== Rattus norvegicus Ccdc97, Coiled-coil domain containing 97 [D4A4L2] ==

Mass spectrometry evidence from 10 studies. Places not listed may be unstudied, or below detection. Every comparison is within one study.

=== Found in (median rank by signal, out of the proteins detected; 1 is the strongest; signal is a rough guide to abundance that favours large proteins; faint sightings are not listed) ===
PC12 cells | #1600 of 3900 (1 study)
NR8383 cells | #3900 of 6000 (1 study)
testis | #3800 of 5600 (1 study)
cultured neuronal cells | #4300 of 6300 (1 study)
heart primordium | #4800 of 7200 (1 study)
primitive heart tube | #5000 of 7100 (1 study)
hippocampus | #5600 of 8500 (2 studies, 5300 to 5800)
INS-1E cells | #6700 of 10000 (1 study)

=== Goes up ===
7-day myotubes vs undifferentiated myoblasts [membrane-enriched fraction of rat L6 myoblast cell line differentiated into myotubes]: 1.5x (n=3)

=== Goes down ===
thapsigargin 200 nM (16 h) vs untreated [rat INS-1E insulinoma cells]: 1.5x (n=2)
thapsigargin 200 nM (24 h) vs untreated [rat INS-1E insulinoma cells]: 1.4x (n=2)